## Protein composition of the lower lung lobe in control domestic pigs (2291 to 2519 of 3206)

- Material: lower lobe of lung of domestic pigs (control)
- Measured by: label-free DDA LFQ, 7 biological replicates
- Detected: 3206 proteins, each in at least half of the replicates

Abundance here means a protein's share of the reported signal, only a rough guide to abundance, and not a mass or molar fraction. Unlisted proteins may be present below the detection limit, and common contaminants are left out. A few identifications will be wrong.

2291. SLC25A1, tricarboxylate transport protein, mitochondrial  16 ppm
2292. GCLC, glutamate--cysteine ligase catalytic subunit isoform X1  16 ppm
2293. TMED5, transmembrane emp24 domain-containing protein 5 precursor  16 ppm, detected in 6 of 7
2294. HMGCL, hydroxymethylglutaryl-CoA lyase, mitochondrial isoform X3  16 ppm
2295. PPT1, palmitoyl-protein thioesterase 1  16 ppm, detected in 6 of 7
2296. NUP210, nuclear pore membrane glycoprotein 210  16 ppm
2297. IAH1, isoamyl acetate-hydrolyzing esterase 1 homolog isoform X1  16 ppm
2298. C2, complement C2 precursor  16 ppm
2299. LPXN, leupaxin  16 ppm
2300. ARHGAP18, rho GTPase-activating protein 18 isoform X2  16 ppm
2301. CDH11, cadherin-11 isoform X1  16 ppm
2302. NAMPT, Nicotinamide phosphoribosyltransferase  16 ppm
2303. EDF1, endothelial differentiation-related factor 1  16 ppm
2304. NCOA5, nuclear receptor coactivator 5 isoform X2  16 ppm
2305. UBE2V2, ubiquitin-conjugating enzyme E2 variant 2  16 ppm, detected in 6 of 7
2306. ALDH5A1, succinate-semialdehyde dehydrogenase, mitochondrial  16 ppm
2307. PDGFRB, platelet-derived growth factor receptor beta  16 ppm, detected in 6 of 7
2308. RPL21, Large ribosomal subunit protein eL21  16 ppm, detected in 5 of 7
2309. DCUN1D1, DCN1-like protein 1 isoform X1  15 ppm
2310. LOC100156248, serpin B8 isoform X1  15 ppm
2311. PKN2, serine/threonine-protein kinase N2 isoform X5  15 ppm
2312. RAE1, mRNA export factor  15 ppm
2313. RGCC, regulator of cell cycle RGCC  15 ppm
2314. LSM5, U6 snRNA-associated Sm-like protein LSm5 isoform X1  15 ppm
2315. RELA, transcription factor p65  15 ppm
2316. XPOT, exportin-T isoform X2  15 ppm
2317. MRPL12, 39S ribosomal protein L12, mitochondrial isoform X2  15 ppm
2318. NEK9, serine/threonine-protein kinase Nek9  15 ppm
2319. DRAP1, dr1-associated corepressor isoform X2  15 ppm
2320. PLSCR1, phospholipid scramblase 1 isoform X1  15 ppm
2321. NR3C1, glucocorticoid receptor isoform X8  15 ppm
2322. GNG11, guanine nucleotide-binding protein G(I)/G(S)/G(O) subunit gamma-11  15 ppm
2323. COLEC12, collectin-12 isoform X2  15 ppm, detected in 6 of 7
2324. ACOX1, peroxisomal acyl-coenzyme A oxidase 1  15 ppm
2325. MAN2A1, alpha-mannosidase 2  15 ppm
2326. ARL6IP5, PRA1 family protein 3  15 ppm
2327. PLIN4, perilipin-4 isoform X3  15 ppm
2328. SPCS1, Signal peptidase complex subunit 1  15 ppm
2329. HDAC2, histone deacetylase 2  15 ppm
2330. CYBRD1, cytochrome b reductase 1 isoform X1  15 ppm, detected in 5 of 7
2331. RBM12, RNA-binding protein 12  15 ppm
2332. RNASE4, Ribonuclease 4  15 ppm
2333. CYP20A1, cytochrome P450, family 20, subfamily A, polypeptide 1  15 ppm
2334. APOR, Apolipoprotein R  15 ppm, detected in 5 of 7
2335. GOLGB1, golgin subfamily B member 1  15 ppm, detected in 5 of 7
2336. AGPS, alkyldihydroxyacetonephosphate synthase, peroxisomal isoform X3  15 ppm
2337. MIA3, melanoma inhibitory activity protein 3 isoform X5  15 ppm
2338. SMARCE1, SWI/SNF-related matrix-associated actin-dependent regulator of chromatin subfamily E member 1 isoform X1  15 ppm, detected in 6 of 7
2339. CISD2, CDGSH iron-sulfur domain-containing protein 2  15 ppm
2340. PPBP, Platelet basic protein  15 ppm, detected in 6 of 7
2341. WASHC5, WASH complex subunit 5 isoform X1  15 ppm
2342. VKORC1, vitamin K epoxide reductase complex subunit 1 isoform X2  15 ppm, detected in 5 of 7
2343. ARL8A, ADP-ribosylation factor-like protein 8A  15 ppm
2344. COL4A4, collagen alpha-4(IV) chain  15 ppm
2345. CD200, OX-2 membrane glycoprotein isoform X4  15 ppm, detected in 6 of 7
2346. TIMM8A, mitochondrial import inner membrane translocase subunit Tim8 A  15 ppm
2347. TBXAS1, Thromboxane-A synthase  15 ppm, detected in 6 of 7
2348. SPARCL1, SPARC-like protein 1 precursor  15 ppm, detected in 6 of 7
2349. PIN1, peptidyl-prolyl cis-trans isomerase NIMA-interacting 1  15 ppm
2350. BAX, apoptosis regulator BAX isoform X1  15 ppm
2351. PYCR2, pyrroline-5-carboxylate reductase 2 isoform X1  15 ppm
2352. RNPS1, RNA-binding protein with serine-rich domain 1 isoform X2  15 ppm
2353. TSFM, elongation factor Ts, mitochondrial  15 ppm, detected in 6 of 7
2354. COPZ2, coatomer subunit zeta-2  15 ppm, detected in 6 of 7
2355. GIT1, ARF GTPase-activating protein GIT1 isoform X1  14 ppm
2356. MYCBP, C-Myc-binding protein  14 ppm
2357. KLKB1, plasma kallikrein  14 ppm, detected in 6 of 7
2358. ILKAP, integrin-linked kinase-associated serine/threonine phosphatase 2C isoform X2  14 ppm
2359. PPIH, peptidyl-prolyl cis-trans isomerase H isoform X4  14 ppm
2360. PRPF4B, serine/threonine-protein kinase PRP4 homolog isoform X2  14 ppm
2361. LRRFIP2, leucine-rich repeat flightless-interacting protein 2 isoform X1  14 ppm
2362. CHMP2A, charged multivesicular body protein 2a  14 ppm, detected in 6 of 7
2363. TOP1, DNA topoisomerase 1  14 ppm
2364. TMEM109, transmembrane protein 109  14 ppm, detected in 4 of 7
2365. PBXIP1, pre-B-cell leukemia transcription factor-interacting protein 1  14 ppm
2366. TXN2, thioredoxin, mitochondrial isoform X1  14 ppm, detected in 6 of 7
2367. NDUFS7, NADH dehydrogenase iron-sulfur protein 7, mitochondrial isoform X4  14 ppm
2368. FUCA2, plasma alpha-L-fucosidase isoform X1  14 ppm
2369. PAG1, phosphoprotein associated with glycosphingolipid-enriched microdomains 1  14 ppm, detected in 6 of 7
2370. CCDC47, coiled-coil domain-containing protein 47  14 ppm
2371. DNM3, dynamin-3 isoform X13  14 ppm
2372. RAB35, ras-related protein Rab-35  14 ppm, detected in 6 of 7
2373. NFIB, nuclear factor 1 B-type isoform X10  14 ppm
2374. GOLGA2, golgin subfamily A member 2 isoform X5  14 ppm
2375. RAB8A, ras-related protein Rab-8A  14 ppm
2376. TACC1, transforming acidic coiled-coil-containing protein 1 isoform X11  14 ppm
2377. ACYP1, Acylphosphatase-1  14 ppm
2378. PPIL3, peptidyl-prolyl cis-trans isomerase-like 3 isoform X1  14 ppm, detected in 5 of 7
2379. SKIC2, helicase SKI2W  14 ppm
2380. TAOK3, serine/threonine-protein kinase TAO3 isoform X1  14 ppm, detected in 6 of 7
2381. BCAS2, pre-mRNA-splicing factor SPF27  14 ppm
2382. DDRGK1, DDRGK domain-containing protein 1  14 ppm
2383. UBTF, nucleolar transcription factor 1 isoform X3  14 ppm
2384. FCGR3A, low affinity immunoglobulin gamma Fc region receptor III precursor  14 ppm
2385. APOF, apolipoprotein F precursor  14 ppm, detected in 6 of 7
2386. COL4A3, collagen alpha-3(IV) chain  14 ppm, detected in 5 of 7
2387. LGALS13, galactoside-binding soluble lectin 13  14 ppm, detected in 4 of 7
2388. C8G, complement component C8 gamma chain precursor  14 ppm
2389. NHP2, H/ACA ribonucleoprotein complex subunit 2  14 ppm
2390. TBC1D24, TBC1 domain family member 24 isoform X2  14 ppm, detected in 6 of 7
2391. PEF1, peflin isoform X2  14 ppm, detected in 6 of 7
2392. CDC5L, cell division cycle 5-like protein  14 ppm
2393. MGMT, methylated-DNA--protein-cysteine methyltransferase isoform X3  14 ppm, detected in 6 of 7
2394. ICAM2, intercellular adhesion molecule 2 precursor  14 ppm
2395. ARFGAP3, ADP-ribosylation factor GTPase-activating protein 3 isoform X1  14 ppm
2396. NCALD, neurocalcin-delta isoform X1  14 ppm
2397. GCDH, glutaryl-CoA dehydrogenase, mitochondrial isoform X3  14 ppm
2398. IL16, pro-interleukin-16  14 ppm
2399. SIPA1, signal-induced proliferation-associated protein 1 isoform X2  14 ppm
2400. SNX4, sorting nexin-4 isoform X3  14 ppm
2401. GGA1, ADP-ribosylation factor-binding protein GGA1 isoform X1  14 ppm
2402. SGCD, delta-sarcoglycan isoform X1  14 ppm, detected in 6 of 7
2403. ATE1, arginyl-tRNA--protein transferase 1 isoform X9  14 ppm
2404. EIF2A, eukaryotic translation initiation factor 2A isoform X1  14 ppm
2405. MXRA7, matrix-remodeling-associated protein 7 isoform X5  14 ppm
2406. DNAJA3, dnaJ homolog subfamily A member 3, mitochondrial isoform X2  14 ppm
2407. ANO10, anoctamin-10 isoform X1  14 ppm
2408. ARRB2, beta-arrestin-2 isoform X6  14 ppm
2409. PSMF1, proteasome inhibitor PI31 subunit  14 ppm
2410. PTPN1, tyrosine-protein phosphatase non-receptor type 1  14 ppm
2411. NUP98, nuclear pore complex protein Nup98-Nup96  14 ppm
2412. BABAM2, BRCA1-A complex subunit BRE isoform X2  14 ppm
2413. PPME1, protein phosphatase methylesterase 1  14 ppm
2414. WDR44, WD repeat-containing protein 44 isoform X1  13 ppm
2415. COMMD3, COMM domain-containing protein 3  13 ppm
2416. PCBD2, pterin-4-alpha-carbinolamine dehydratase 2  13 ppm
2417. RAB3GAP2, rab3 GTPase-activating protein non-catalytic subunit isoform X3  13 ppm
2418. SMAD2, mothers against decapentaplegic homolog 2 isoform X2  13 ppm
2419. BCL2L15, bcl-2-like protein 15  13 ppm
2420. TRIP10, cdc42-interacting protein 4 isoform X1  13 ppm, detected in 6 of 7
2421. AMDHD2, N-acetylglucosamine-6-phosphate deacetylase isoform X3  13 ppm
2422. RAB32, Ras-related protein Rab-32  13 ppm
2423. CASK, peripheral plasma membrane protein CASK  13 ppm, detected in 5 of 7
2424. PALD1, paladin  13 ppm, detected in 6 of 7
2425. ENG, Endoglin  13 ppm
2426. CDC42EP1, cdc42 effector protein 1  13 ppm, detected in 6 of 7
2427. RIMOC1, UPF0600 protein C5orf51 homolog  13 ppm, detected in 6 of 7
2428. ACACA, acetyl-CoA carboxylase 1 isoform X5  13 ppm
2429. STIM1, stromal interaction molecule 1 precursor  13 ppm
2430. NCK1, cytoplasmic protein NCK1 isoform X1  13 ppm
2431. STAG2, cohesin subunit SA-2 isoform X4  13 ppm
2432. SMS, spermine synthase  13 ppm
2433. SLC25A20, mitochondrial carnitine/acylcarnitine carrier protein  13 ppm
2434. TMEM119, transmembrane protein 119  13 ppm
2435. NUP88, nuclear pore complex protein Nup88 isoform X2  13 ppm
2436. LSM4, U6 snRNA-associated Sm-like protein LSm4 isoform X1  13 ppm
2437. MPP1, 55 kDa erythrocyte membrane protein isoform X1  13 ppm
2438. SLC27A4, long-chain fatty acid transport protein 4 isoform X3  13 ppm
2439. NDUFB4, NADH dehydrogenase 1 beta subcomplex subunit 4  13 ppm, detected in 6 of 7
2440. HSPA4L, heat shock 70 kDa protein 4L  13 ppm, detected in 6 of 7
2441. TMEM33, transmembrane protein 33 isoform X1  13 ppm
2442. INPP1, inositol polyphosphate 1-phosphatase isoform X1  13 ppm
2443. DPM1, Dolichol-phosphate mannosyltransferase subunit 1  13 ppm
2444. SNRPB2, U2 small nuclear ribonucleoprotein B isoform X1  13 ppm, detected in 5 of 7
2445. STAT2, Signal transducer and activator of transcription 2  13 ppm
2446. RFTN1, raftlin  13 ppm
2447. GNAI1, guanine nucleotide-binding protein G(i) subunit alpha-1  13 ppm
2448. MICOS13, MICOS complex subunit MIC13  13 ppm
2449. CDC42BPA, serine/threonine-protein kinase MRCK alpha isoform X20  13 ppm
2450. C1R, complement C1r subcomponent  13 ppm, detected in 5 of 7
2451. PLBD2, putative phospholipase B-like 2 isoform X1  13 ppm
2452. FKBP8, peptidyl-prolyl cis-trans isomerase FKBP8 isoform X2  13 ppm, detected in 6 of 7
2453. RABEP2, rab GTPase-binding effector protein 2 isoform X5  13 ppm, detected in 6 of 7
2454. ARL3, ADP-ribosylation factor-like protein 3  13 ppm
2455. PPIC, peptidyl-prolyl cis-trans isomerase C  13 ppm, detected in 6 of 7
2456. AFMID, kynurenine formamidase isoform X1  13 ppm
2457. PQBP1, polyglutamine-binding protein 1 isoform X1  13 ppm
2458. CCDC93, coiled-coil domain-containing protein 93 isoform X2  13 ppm
2459. SELENOF, Selenoprotein F  13 ppm, detected in 6 of 7
2460. NUB1, NEDD8 ultimate buster 1 isoform X2  13 ppm
2461. NOLC1, nucleolar and coiled-body phosphoprotein 1 isoform X1  13 ppm
2462. LRRC47, leucine-rich repeat-containing protein 47  13 ppm
2463. PON1, serum paraoxonase/arylesterase 1 isoform X2  13 ppm, detected in 6 of 7
2464. TAF15, TATA-binding protein-associated factor 2N  13 ppm
2465. SRSF9, serine/arginine-rich splicing factor 9  13 ppm
2466. DDX23, probable ATP-dependent RNA helicase DDX23  13 ppm
2467. DKC1, H/ACA ribonucleoprotein complex subunit 4  13 ppm
2468. BCAT1, branched-chain-amino-acid aminotransferase, cytosolic isoform X3  13 ppm
2469. RRAGA, ras-related GTP-binding protein A  13 ppm
2470. INPP5D, phosphatidylinositol 3,4,5-trisphosphate 5-phosphatase 1 isoform X1  13 ppm
2471. MAN2C1, alpha-mannosidase 2C1 isoform X1  13 ppm
2472. TOMM22, mitochondrial import receptor subunit TOM22 homolog  13 ppm
2473. LHPP, phospholysine phosphohistidine inorganic pyrophosphate phosphatase  13 ppm
2474. NUP214, nuclear pore complex protein Nup214 isoform X1  13 ppm
2475. CDS2, phosphatidate cytidylyltransferase 2 isoform X1  13 ppm
2476. ARIH1, E3 ubiquitin-protein ligase ARIH1 isoform X1  13 ppm, detected in 6 of 7
2477. TANGO2, transport and Golgi organization protein 2 homolog isoform X2  13 ppm
2478. RMDN1, regulator of microtubule dynamics protein 1 isoform X5  13 ppm
2479. EXOC5, exocyst complex component 5  13 ppm
2480. MARCKSL1, MARCKS-related protein  13 ppm
2481. MCCC1, methylcrotonoyl-CoA carboxylase subunit alpha, mitochondrial isoform X3  13 ppm
2482. AARSD1, alanyl-tRNA editing protein Aarsd1  12 ppm, detected in 6 of 7
2483. ENDOD1, endonuclease domain-containing 1 protein  12 ppm, detected in 5 of 7
2484. ACBD3, Golgi resident protein GCP60  12 ppm
2485. DOCK11, dedicator of cytokinesis protein 11  12 ppm
2486. NPNT, nephronectin isoform X3  12 ppm, detected in 5 of 7
2487. RPL37A, 60S ribosomal protein L37a isoform X1  12 ppm, detected in 6 of 7
2488. GMPR, GMP reductase 1 isoform X1  12 ppm, detected in 6 of 7
2489. PPP1CC, serine/threonine-protein phosphatase PP1-gamma catalytic subunit  12 ppm, detected in 5 of 7
2490. PUDP, pseudouridine-5-phosphatase isoform X2  12 ppm, detected in 6 of 7
2491. AGK, acylglycerol kinase, mitochondrial isoform X1  12 ppm
2492. CLDN18, claudin-18 isoform X1  12 ppm, detected in 6 of 7
2493. DMD, Dystrophin  12 ppm
2494. NUDT3, diphosphoinositol polyphosphate phosphohydrolase 1  12 ppm
2495. CIAPIN1, anamorsin  12 ppm, detected in 6 of 7
2496. WBP2, WW domain-binding protein 2  12 ppm
2497. ARMT1, protein-glutamate O-methyltransferase  12 ppm
2498. THEMIS2, protein THEMIS2  12 ppm
2499. APBB1IP, amyloid beta A4 precursor protein-binding family B member 1-interacting protein  12 ppm
2500. HSD17B2, estradiol 17-beta-dehydrogenase 2  12 ppm, detected in 6 of 7
2501. MISP3, uncharacterized protein MISP3  12 ppm
2502. TRAPPC6B, trafficking protein particle complex subunit 6B  12 ppm, detected in 5 of 7
2503. RPS6KA5, ribosomal protein S6 kinase alpha-5 isoform X2  12 ppm, detected in 6 of 7
2504. PTGR3, prostaglandin reductase 3 isoform X1  12 ppm, detected in 6 of 7
2505. NCF4, neutrophil cytosol factor 4 isoform X3  12 ppm
2506. FMNL3, formin-like protein 3 isoform X9  12 ppm
2507. SCRIB, protein scribble homolog  12 ppm
2508. PPP1R8, nuclear inhibitor of protein phosphatase 1 isoform X1  12 ppm, detected in 6 of 7
2509. CCDC50, coiled-coil domain-containing protein 50 isoform X4  12 ppm, detected in 5 of 7
2510. SART1, U4/U6.U5 tri-snRNP-associated protein 1 isoform X2  12 ppm, detected in 6 of 7
2511. ENOPH1, enolase-phosphatase E1  12 ppm
2512. GGCT, gamma-glutamylcyclotransferase isoform X1  12 ppm, detected in 5 of 7
2513. PRKAG1, 5'-AMP-activated protein kinase subunit gamma-1  12 ppm
2514. CTPS2, CTP synthase 2 isoform X1  12 ppm
2515. CBR3, carbonyl reductase 3  12 ppm, detected in 6 of 7
2516. RPL8, 60S ribosomal protein L8  12 ppm, detected in 6 of 7
2517. BSG, basigin precursor  12 ppm
2518. NDUFS6, NADH dehydrogenase iron-sulfur protein 6, mitochondrial  12 ppm, detected in 6 of 7
2519. MOSPD2, motile sperm domain-containing protein 2 isoform X2  12 ppm, detected in 6 of 7